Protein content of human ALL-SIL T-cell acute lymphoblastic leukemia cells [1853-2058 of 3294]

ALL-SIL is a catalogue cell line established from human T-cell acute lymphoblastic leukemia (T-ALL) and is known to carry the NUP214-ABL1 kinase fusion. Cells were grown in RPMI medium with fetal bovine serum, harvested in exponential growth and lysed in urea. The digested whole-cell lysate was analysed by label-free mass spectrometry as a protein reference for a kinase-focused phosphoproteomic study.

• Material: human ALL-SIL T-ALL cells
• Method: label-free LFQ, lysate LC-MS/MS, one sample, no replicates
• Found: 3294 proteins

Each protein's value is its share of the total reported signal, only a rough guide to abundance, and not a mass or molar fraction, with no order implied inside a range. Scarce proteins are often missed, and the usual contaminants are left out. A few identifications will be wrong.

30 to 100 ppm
• ABI1
• ACBD7
• AKR1C3/AKR1C1/AKR1C2/…
• ARID3A
• ARL1
• ARL8A
• ARRB2
• ASMTL
• ATG3
• ATP5MF
• CCDC47
• CD4
• CDK5RAP3
• CHAF1A
• CMTR1
• CUL2
• DAD1
• DAXX
• DCTN4
• DDX47
• DNAJB6/DNAJB3/DNAJB8/…
• DNAJC2
• DNPEP
• DPM1
• DPY30
• EXOSC3
• EXOSC4
• EXOSC8
• EZH2
• FAH
• FGD3
• FKBP2
• GFM1
• GID8
• GIT1
• GLB1/GLB1L
• GPX1
• HEXIM1
• HIP1R
• KIF4A/KIF4B/KIF6
• MAGED2/TRO
• MCRIP1
• MMUT
• MRE11
• MRPL15
• MRPL46
• NDRG1
• NDUFA13
• NDUFA3
• NDUFA4
• NUBP2
• NUP35
• OGA
• PAXX
• PGRMC1
• PIK3R1/PIK3R3
• PIP4K2A
• PPIG
• PPIL3
• PPP1R18
• PPP1R2/PPP1R2B
• PRKRA
• PTCD3
• PURA
• PYCARD
• RALA
• RBM22
• RCOR1
• REPS1/REPS2
• RNMT
• RPAP3
• RPRD2
• RSF1
• SARS2
• SEC11A
• SH3GLB1
• SKIC3
• SLC44A1
• SLC7A5/SLC7A7
• SMARCD1
• SMN1
• SREK1
• SRPRB
• SUMF2
• TBCE
• THOC3
• TM9SF2
• TMA16
• TMED2
• TOMM34
• TUBA4A
• UBL5
• UBLCP1
• VPS26A
• VPS4A
• WAPL
• YTHDC1
• YTHDF3
• ZMYM2
• ZW10

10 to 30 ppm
• AARSD1
• ABL1
• ACACA/ACACB
• ACSL3
• AFG3L2/ANK2
• AMPD2
• AP3B1/AP3B2
• ARF5
• ARFGEF1
• ATP6V1C1
• BCKDHA
• BRD2
• CAMK2G
• CBL
• CCDC12
• CDKN2AIP
• CHD1L
• CLIC4
• CNOT3
• COASY
• CUTC
• DCP1A
• DDI2/DDI1
• DDX20
• DDX41
• DHX30
• DIS3
• DPP7
• DTX3L
• EEA1
• EHMT2
• EPS15
• ERLIN1
• ERVH48-1
• FTSJ3
• GABPA
• GLG1
• GTPBP1
• HEXA
• HMOX2
• IDH3B
• IKBKG
• ILK
• IMPDH1
• LAMTOR2
• LGMN
• LIMK2
• LRRC40
• LSM1
• LSM12
• MAX
• MKI67
• MPC2
• MRPL4
• MRPS27
• MRPS7
• MVD
• NCBP2
• NDUFB9
• NDUFS6
• NDUFV2
• NIF3L1
• NIP7
• NLE1
• NOC2L
• NUCKS1
• PCID2
• PFDN4
• PIK3CD
• PKN1
• POLR2E
• POLR2G
• PPM1A
• PPP3R1
• PRKCB
• PSPH
• PUS7
• RAB10
• RAB3GAP2
• RDH11
• RHEB
• RIF1
• RRP9
• SAP30BP
• SCAMP2
• SEC24B
• SLC1A4
• SLC25A10
• SMAP1
• SNAP29
• SOD2
• SPC24
• SPCS3
• THOC1
• THOC2
• TRMT6
• UGDH
• VAPB
• VPS16
• WASF2
• WDR18
• WIPF1
• WNK1/WNK4
• YKT6
• ZCCHC8
• ZNF330